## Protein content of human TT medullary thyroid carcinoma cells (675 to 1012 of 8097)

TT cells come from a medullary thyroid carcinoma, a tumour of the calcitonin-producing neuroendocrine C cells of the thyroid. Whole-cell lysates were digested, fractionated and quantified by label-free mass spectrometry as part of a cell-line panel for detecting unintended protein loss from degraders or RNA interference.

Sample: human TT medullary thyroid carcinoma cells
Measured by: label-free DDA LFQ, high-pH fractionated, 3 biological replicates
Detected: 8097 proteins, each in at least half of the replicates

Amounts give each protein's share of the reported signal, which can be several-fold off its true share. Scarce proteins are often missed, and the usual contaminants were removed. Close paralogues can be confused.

Gene,Protein name,Abundance (%)
ACOT1,Acyl-coenzyme A thioesterase 1,0.03
GNAO1,Guanine nucleotide-binding protein G(o) subunit alpha,0.03
PCSK1,Neuroendocrine convertase 1,0.03
RAD23B,UV excision repair protein RAD23 homolog B,0.03
PSMA1,Proteasome subunit alpha type-1,0.03
CCDC47,PAT complex subunit CCDC47,0.03
GRIPAP1,GRIP1-associated protein 1,0.03
CNOT1,CCR4-NOT transcription complex subunit 1,0.03
CPT1A,"Carnitine O-palmitoyltransferase 1, liver isoform",0.03
PPP1R7,Protein phosphatase 1 regulatory subunit 7,0.03
SEC31A,Protein transport protein Sec31A,0.03
KARS1,Lysine--tRNA ligase,0.03
ELOB,Elongin-B,0.03
LAMTOR3,Ragulator complex protein LAMTOR3,0.029
AP3D1,AP-3 complex subunit delta-1,0.029
GSTO1,Glutathione S-transferase omega-1,0.029
SLC25A3,Solute carrier family 25 member 3,0.029
ATP6V1B2,"V-type proton ATPase subunit B, brain isoform",0.029
ACTN1,Alpha-actinin-1,0.029
APOE,Apolipoprotein E,0.029
PDLIM1,PDZ and LIM domain protein 1,0.029
PSMD12,26S proteasome non-ATPase regulatory subunit 12,0.029
EML4,Echinoderm microtubule-associated protein-like 4,0.029
RAB5C,Ras-related protein Rab-5C,0.029
UQCRB,Cytochrome b-c1 complex subunit 7,0.029
PURA,Transcriptional activator protein Pur-alpha,0.029
RTN3,Reticulon-3,0.029
FKBP3,Peptidyl-prolyl cis-trans isomerase FKBP3,0.029
NCLN,BOS complex subunit NCLN,0.029
SRSF2,Serine/arginine-rich splicing factor 2,0.029
DLAT,"Dihydrolipoyllysine-residue acetyltransferase component of pyruvate dehydrogenase complex, mitochondrial",0.029
MMUT,"Methylmalonyl-CoA mutase, mitochondrial",0.029
NAP1L4,Nucleosome assembly protein 1-like 4,0.029
FMO5,Flavin-containing monooxygenase 5,0.029
VPS13C,Intermembrane lipid transfer protein VPS13C,0.029
PDCD6IP,Programmed cell death 6-interacting protein,0.029
PNPT1,"Polyribonucleotide nucleotidyltransferase 1, mitochondrial",0.028
EIF2S1,Eukaryotic translation initiation factor 2 subunit 1,0.028
IGF2BP2,Insulin-like growth factor 2 mRNA-binding protein 2,0.028
TPP2,Tripeptidyl-peptidase 2,0.028
EEF1B2,Elongation factor 1-beta,0.028
PABPN1,Polyadenylate-binding protein 2,0.028
IPO9,Importin-9,0.028
SEPTIN7,Septin-7,0.028
UBE2V1,Ubiquitin-conjugating enzyme E2 variant 1,0.028
NDUFB10,NADH dehydrogenase [ubiquinone] 1 beta subcomplex subunit 10,0.028
CYFIP1,Cytoplasmic FMR1-interacting protein 1,0.028
GOLM1,Golgi membrane protein 1,0.028
EIF4H,Eukaryotic translation initiation factor 4H,0.028
PSMD4,26S proteasome non-ATPase regulatory subunit 4,0.028
SRSF9,Serine/arginine-rich splicing factor 9,0.028
PRRC2C,Protein PRRC2C,0.028
ERH,Enhancer of rudimentary homolog,0.028
SSR1,Translocon-associated protein subunit alpha,0.028
SCRN1,Secernin-1,0.028
PSMD6,26S proteasome non-ATPase regulatory subunit 6,0.028
CEACAM5,Cell adhesion molecule CEACAM5,0.028
H1-3,Histone H1.3,0.028
MYO6,Unconventional myosin-VI,0.027
SF3A3,Splicing factor 3A subunit 3,0.027
TUBB6,Tubulin beta-6 chain,0.027
PSPC1,Paraspeckle component 1,0.027
AIFM1,"Apoptosis-inducing factor 1, mitochondrial",0.027
PSMA4,Proteasome subunit alpha type-4,0.027
TSN,Translin,0.027
CAPNS1,Calpain small subunit 1,0.027
RPL29,Large ribosomal subunit protein eL29,0.027
PFDN2,Prefoldin subunit 2,0.027
SCIN,Scinderin,0.027
KIF1A,Kinesin-like protein KIF1A,0.027
BPNT1,"3'(2'),5'-bisphosphate nucleotidase 1",0.027
CLPTM1L,Lipid scramblase CLPTM1L,0.027
LPCAT1,Lysophosphatidylcholine acyltransferase 1,0.027
KHDRBS1,"KH domain-containing, RNA-binding, signal transduction-associated protein 1",0.027
NDUFS3,"NADH dehydrogenase [ubiquinone] iron-sulfur protein 3, mitochondrial",0.027
API5,Apoptosis inhibitor 5,0.027
STRAP,Serine-threonine kinase receptor-associated protein,0.027
ADH5,Alcohol dehydrogenase class-3,0.027
NUP133,Nuclear pore complex protein Nup133,0.027
SRP68,Signal recognition particle subunit SRP68,0.027
RPS27A,Ubiquitin-ribosomal protein eS31 fusion protein,0.026
AKR7A2,Aflatoxin B1 aldehyde reductase member 2,0.026
G3BP1,Ras GTPase-activating protein-binding protein 1,0.026
SET/SETSIP,Protein SET,0.026
DNM2,Dynamin-2,0.026
IMPA1,Inositol monophosphatase 1,0.026
SYMPK,Symplekin,0.026
UGDH,UDP-glucose 6-dehydrogenase,0.026
NME3,Nucleoside diphosphate kinase 3,0.026
POLR2B,DNA-directed RNA polymerase II subunit RPB2,0.026
RCN2,Reticulocalbin-2,0.026
EPB41L3,Band 4.1-like protein 3,0.026
SLC25A12,"Electrogenic aspartate/glutamate antiporter SLC25A12, mitochondrial",0.026
SUPT16H,FACT complex subunit SPT16,0.026
PRKAR1A,cAMP-dependent protein kinase type I-alpha regulatory subunit,0.026
MSH2,DNA mismatch repair protein Msh2,0.026
PPME1,Protein phosphatase methylesterase 1,0.026
STXBP1,Syntaxin-binding protein 1,0.026
FUBP1,Far upstream element-binding protein 1,0.026
NUP93,Nuclear pore complex protein Nup93,0.026
CPNE3,Copine-3,0.026
ABCD3,ATP-binding cassette sub-family D member 3,0.026
WARS1,"Tryptophan--tRNA ligase, cytoplasmic",0.026
RNPEP,Aminopeptidase B,0.026
SSR4,Translocon-associated protein subunit delta,0.026
ATP2B1,Plasma membrane calcium-transporting ATPase 1,0.026
PLS1,Plastin-1,0.026
SERPINB1,Leukocyte elastase inhibitor,0.026
CUL4B,Cullin-4B,0.026
CLINT1,Clathrin interactor 1,0.025
GLG1,Golgi apparatus protein 1,0.025
SUGT1,Protein SGT1 homolog,0.025
TMED9,Transmembrane emp24 domain-containing protein 9,0.025
TWF1,Twinfilin-1,0.025
NUP205,Nuclear pore complex protein Nup205,0.025
COPS4,COP9 signalosome complex subunit 4,0.025
PSMB5,Proteasome subunit beta type-5,0.025
FKBP4,Peptidyl-prolyl cis-trans isomerase FKBP4,0.025
CBX3,Chromobox protein homolog 3,0.025
ZFR,Zinc finger RNA-binding protein,0.025
LRRC47,Leucine-rich repeat-containing protein 47,0.025
CACNA2D1,Voltage-dependent calcium channel subunit alpha-2/delta-1,0.025
RAD50,DNA repair protein RAD50,0.025
GSS,Glutathione synthetase,0.025
NACA,"Nascent polypeptide-associated complex subunit alpha, muscle-specific form",0.025
SNRNP70,U1 small nuclear ribonucleoprotein 70 kDa,0.025
RBM4,RNA-binding protein 4,0.025
MRPL12,Large ribosomal subunit protein bL12m,0.025
DNAJC10,DnaJ homolog subfamily C member 10,0.025
DUT,"Deoxyuridine 5'-triphosphate nucleotidohydrolase, mitochondrial",0.025
HNRNPH3,Heterogeneous nuclear ribonucleoprotein H3,0.025
LRRFIP1,Leucine-rich repeat flightless-interacting protein 1,0.025
ATP5F1D,"ATP synthase F(1) complex subunit delta, mitochondrial",0.025
MCCC2,"Methylcrotonoyl-CoA carboxylase beta chain, mitochondrial",0.025
NDUFS2,"NADH dehydrogenase [ubiquinone] iron-sulfur protein 2, mitochondrial",0.025
TPP1,Tripeptidyl-peptidase 1,0.025
CDC5L,Cell division cycle 5-like protein,0.025
ABCE1,ATP-binding cassette sub-family E member 1,0.025
OSBP,Oxysterol-binding protein 1,0.025
MESD,LRP chaperone MESD,0.025
GLOD4,Glyoxalase domain-containing protein 4,0.024
PCK2,"Phosphoenolpyruvate carboxykinase [GTP], mitochondrial",0.024
RPS26/RPS26P11,Small ribosomal subunit protein eS26,0.024
USP14,Ubiquitin carboxyl-terminal hydrolase 14,0.024
LIMA1,LIM domain and actin-binding protein 1,0.024
UBAP2L,Ubiquitin-associated protein 2-like,0.024
CD47,Leukocyte surface antigen CD47,0.024
RAC1,Ras-related C3 botulinum toxin substrate 1,0.024
PSMB1,Proteasome subunit beta type-1,0.024
ARPC4,Actin-related protein 2/3 complex subunit 4,0.024
IVD,"Isovaleryl-CoA dehydrogenase, mitochondrial",0.024
MTA2,Metastasis-associated protein MTA2,0.024
TARDBP,TAR DNA-binding protein 43,0.024
CLASP1,CLIP-associating protein 1,0.024
DDRGK1,DDRGK domain-containing protein 1,0.024
MAPRE2,Microtubule-associated protein RP/EB family member 2,0.024
PGAM2,Phosphoglycerate mutase 2,0.024
POLR2A,DNA-directed RNA polymerase II subunit RPB1,0.024
HAGH,"Hydroxyacylglutathione hydrolase, mitochondrial",0.024
RPL15,Large ribosomal subunit protein eL15,0.024
STT3A,Dolichyl-diphosphooligosaccharide--protein glycosyltransferase subunit STT3A,0.024
COPE,Coatomer subunit epsilon,0.024
GSPT1,Eukaryotic peptide chain release factor GTP-binding subunit ERF3A,0.024
SRRT,Serrate RNA effector molecule homolog,0.024
NCKAP1,Nck-associated protein 1,0.024
STARD10,START domain-containing protein 10,0.024
RPL23,Large ribosomal subunit protein uL14,0.024
SCCPDH,Saccharopine dehydrogenase-like oxidoreductase,0.024
PAFAH1B1,Platelet-activating factor acetylhydrolase IB subunit beta,0.024
COPZ1,Coatomer subunit zeta-1,0.024
LMAN2,Vesicular integral-membrane protein VIP36,0.024
AIMP1,Aminoacyl tRNA synthase complex-interacting multifunctional protein 1,0.023
SAE1,SUMO-activating enzyme subunit 1,0.023
UMPS,Uridine 5'-monophosphate synthase,0.023
U2AF2,Splicing factor U2AF 65 kDa subunit,0.023
ERLIN2,Erlin-2,0.023
YWHAG,14-3-3 protein gamma,0.023
BCLAF1,Bcl-2-associated transcription factor 1,0.023
EIF2S2,Eukaryotic translation initiation factor 2 subunit 2,0.023
HIBCH,"3-hydroxyisobutyryl-CoA hydrolase, mitochondrial",0.023
CAPZA2,F-actin-capping protein subunit alpha-2,0.023
MAP2K2,Dual specificity mitogen-activated protein kinase kinase 2,0.023
UBE2L3,Ubiquitin-conjugating enzyme E2 L3,0.023
EIF3E,Eukaryotic translation initiation factor 3 subunit E,0.023
HARS1,"Histidine--tRNA ligase, cytoplasmic",0.023
PTPRN2,Receptor-type tyrosine-protein phosphatase N2,0.023
TMSB4X,Thymosin beta-4,0.023
PITRM1,"Presequence protease, mitochondrial",0.023
PFKL,"ATP-dependent 6-phosphofructokinase, liver type",0.023
GMFB,Glia maturation factor beta,0.023
CRIP2,Cysteine-rich protein 2,0.023
SSRP1,FACT complex subunit SSRP1,0.023
AHSA1,Activator of 90 kDa heat shock protein ATPase homolog 1,0.023
RANGAP1,Ran GTPase-activating protein 1,0.023
CDK1,Cyclin-dependent kinase 1,0.023
NDUFA9,"NADH dehydrogenase [ubiquinone] 1 alpha subcomplex subunit 9, mitochondrial",0.023
GNA11,Guanine nucleotide-binding protein subunit alpha-11,0.023
BTF3,Transcription factor BTF3,0.023
GRHPR,Glyoxylate reductase/hydroxypyruvate reductase,0.023
SAMM50,Sorting and assembly machinery component 50 homolog,0.023
DYNC1I2,Cytoplasmic dynein 1 intermediate chain 2,0.023
DHX30,ATP-dependent RNA helicase DHX30,0.023
MACROD1,ADP-ribose glycohydrolase MACROD1,0.023
CBX5,Chromobox protein homolog 5,0.023
RBM39,RNA-binding protein 39,0.023
RPL10,Large ribosomal subunit protein uL16,0.022
MLEC,Malectin,0.022
SCAMP3,Secretory carrier-associated membrane protein 3,0.022
CUL3,Cullin-3,0.022
TMX1,Thioredoxin-related transmembrane protein 1,0.022
CIRBP,Cold-inducible RNA-binding protein,0.022
CDC37,Hsp90 co-chaperone Cdc37,0.022
CD2AP,CD2-associated protein,0.022
STAG2,Cohesin subunit SA-2,0.022
IDH1,Isocitrate dehydrogenase [NADP] cytoplasmic,0.022
TM9SF3,Transmembrane 9 superfamily member 3,0.022
YWHAH,14-3-3 protein eta,0.022
ERAP1,Endoplasmic reticulum aminopeptidase 1,0.022
TM9SF2,Transmembrane 9 superfamily member 2,0.022
LSM8,U6 snRNA-associated Sm-like protein LSm8,0.022
PSMB3,Proteasome subunit beta type-3,0.022
TBCB,Tubulin-folding cofactor B,0.022
VAPB,Vesicle-associated membrane protein-associated protein B/C,0.022
RPL35A,Large ribosomal subunit protein eL33,0.022
FAM120A,Constitutive coactivator of PPAR-gamma-like protein 1,0.022
YLPM1,YLP motif-containing protein 1,0.022
PRPS1,Ribose-phosphate pyrophosphokinase 1,0.022
ATAD3A,ATPase family AAA domain-containing protein 3A,0.022
QPRT,Nicotinate-nucleotide pyrophosphorylase [carboxylating],0.022
EIF4A2,Eukaryotic initiation factor 4A-II,0.022
GBA1,Lysosomal acid glucosylceramidase,0.022
TM9SF4,Transmembrane 9 superfamily member 4,0.022
NEDD8,Ubiquitin-like protein NEDD8,0.022
ATL3,Atlastin-3,0.022
CDH2,Cadherin-2,0.022
NAPA,Alpha-soluble NSF attachment protein,0.022
UBE2M,NEDD8-conjugating enzyme Ubc12,0.022
SEC24C,Protein transport protein Sec24C,0.022
AK2,"Adenylate kinase 2, mitochondrial",0.022
PFKP,"ATP-dependent 6-phosphofructokinase, platelet type",0.022
NUP153,Nuclear pore complex protein Nup153,0.022
RBM25,RNA-binding protein 25,0.022
VCPIP1,Deubiquitinating protein VCPIP1,0.022
NARS2,Asparaginyl-tRNA synthetase,0.022
IGF2R,Cation-independent mannose-6-phosphate receptor,0.022
FAF2,FAS-associated factor 2,0.022
ERMP1,Endoplasmic reticulum metallopeptidase 1,0.022
PHIP,PH-interacting protein,0.022
CHCHD3,MICOS complex subunit MIC19,0.022
SNRPD3,Small nuclear ribonucleoprotein Sm D3,0.022
NDUFA8,NADH dehydrogenase [ubiquinone] 1 alpha subcomplex subunit 8,0.021
AP1G1,AP-1 complex subunit gamma-1,0.021
SPCS2,Signal peptidase complex subunit 2,0.021
SART1,U4/U6.U5 tri-snRNP-associated protein 1,0.021
ATP6V1C1,V-type proton ATPase subunit C 1,0.021
SRP9,Signal recognition particle 9 kDa protein,0.021
PABPC4,Polyadenylate-binding protein 4,0.021
PSMD7,26S proteasome non-ATPase regulatory subunit 7,0.021
GDAP1,Ganglioside-induced differentiation-associated protein 1,0.021
SPTBN2,"Spectrin beta chain, non-erythrocytic 2",0.021
DDT/DDTL,D-dopachrome decarboxylase,0.021
ATP2A3,Sarcoplasmic/endoplasmic reticulum calcium ATPase 3,0.021
MDC1,Mediator of DNA damage checkpoint protein 1,0.021
SMARCE1,SWI/SNF-related matrix-associated actin-dependent regulator of chromatin subfamily E member 1,0.021
SUB1,Activated RNA polymerase II transcriptional coactivator p15,0.021
EIF4B,Eukaryotic translation initiation factor 4B,0.021
KLC2,Kinesin light chain 2,0.021
PSMB4,Proteasome subunit beta type-4,0.021
PSMA2,Proteasome subunit alpha type-2,0.021
MPRIP,Myosin phosphatase Rho-interacting protein,0.021
CERS2,Ceramide synthase 2,0.021
SMCHD1,Structural maintenance of chromosomes flexible hinge domain-containing protein 1,0.021
ESD,S-formylglutathione hydrolase,0.021
PDCD11,Protein RRP5 homolog,0.021
USP9X,Ubiquitin carboxyl-terminal hydrolase 9X,0.021
CLPTM1,Putative lipid scramblase CLPTM1,0.021
PLEKHJ1,Pleckstrin homology domain-containing family J member 1,0.021
LTA4H,Leukotriene A-4 hydrolase,0.021
LAMTOR1,Ragulator complex protein LAMTOR1,0.021
SRSF10,Serine/arginine-rich splicing factor 10,0.021
GET3,ATPase GET3,0.021
NOP2,28S rRNA (cytosine(4447)-C(5))-methyltransferase,0.021
XRN2,5'-3' exoribonuclease 2,0.021
ARFGEF1,Brefeldin A-inhibited guanine nucleotide-exchange protein 1,0.021
SUCLG2,"Succinate--CoA ligase [GDP-forming] subunit beta, mitochondrial",0.021
RAD21,Double-strand-break repair protein rad21 homolog,0.021
APEH,Acylamino-acid-releasing enzyme,0.021
OLA1,Obg-like ATPase 1,0.021
SPAG9,C-Jun-amino-terminal kinase-interacting protein 4,0.021
UBA6,Ubiquitin-like modifier-activating enzyme 6,0.021
ANXA4,Annexin A4,0.021
GLRX3,Glutaredoxin-3,0.021
BPNT2,"Golgi-resident adenosine 3',5'-bisphosphate 3'-phosphatase",0.02
RPL34,Large ribosomal subunit protein eL34,0.02
PNN,Pinin,0.02
ROCK2,Rho-associated protein kinase 2,0.02
CD9,CD9 antigen,0.02
SPTB,"Spectrin beta chain, erythrocytic",0.02
RBM8A,RNA-binding protein 8A,0.02
ACTL6A,Actin-like protein 6A,0.02
ARFGEF3,Brefeldin A-inhibited guanine nucleotide-exchange protein 3,0.02
SUMF2,Inactive C-alpha-formylglycine-generating enzyme 2,0.02
GLS,"Glutaminase kidney isoform, mitochondrial",0.02
MTREX,Exosome RNA helicase MTR4,0.02
RPL18A,Large ribosomal subunit protein eL20,0.02
RPS12,Small ribosomal subunit protein eS12,0.02
AP2A2,AP-2 complex subunit alpha-2,0.02
STK24,Serine/threonine-protein kinase 24,0.02
CPLX2,Complexin-2,0.02
TOR1AIP1,Torsin-1A-interacting protein 1,0.02
NUP98,Nuclear pore complex protein Nup98-Nup96,0.02
CCDC6,Coiled-coil domain-containing protein 6,0.02
RAB14,Ras-related protein Rab-14,0.02
EIF2AK2,"Interferon-induced, double-stranded RNA-activated protein kinase",0.02
SNW1,SNW domain-containing protein 1,0.02
COPS2,COP9 signalosome complex subunit 2,0.02
ENOPH1,Enolase-phosphatase E1,0.02
ACAT2,"Acetyl-CoA acetyltransferase, cytosolic",0.02
CDK5RAP3,CDK5 regulatory subunit-associated protein 3,0.02
FDXR,"NADPH:adrenodoxin oxidoreductase, mitochondrial",0.02
MAP2,Microtubule-associated protein 2,0.02
STOML2,"Stomatin-like protein 2, mitochondrial",0.02
RPL24,Large ribosomal subunit protein eL24,0.02
PRKRA,Interferon-inducible double-stranded RNA-dependent protein kinase activator A,0.02
CPSF7,Cleavage and polyadenylation specificity factor subunit 7,0.02
RPL7A,Large ribosomal subunit protein eL8,0.02
RPRD2,Regulation of nuclear pre-mRNA domain-containing protein 2,0.02
AHCTF1,Protein ELYS,0.02
SNRPA1,U2 small nuclear ribonucleoprotein A',0.02
TOP2B,DNA topoisomerase 2-beta,0.02
BHLHA15,Class A basic helix-loop-helix protein 15,0.02
NUP214,Nuclear pore complex protein Nup214,0.02
ALDH18A1,Delta-1-pyrroline-5-carboxylate synthase,0.02
TMED2,Transmembrane emp24 domain-containing protein 2,0.02
STAT3,Signal transducer and activator of transcription 3,0.02
PLOD3,Multifunctional procollagen lysine hydroxylase and glycosyltransferase LH3,0.02
FTSJ3,pre-rRNA 2'-O-ribose RNA methyltransferase FTSJ3,0.02
MYBBP1A,Myb-binding protein 1A,0.02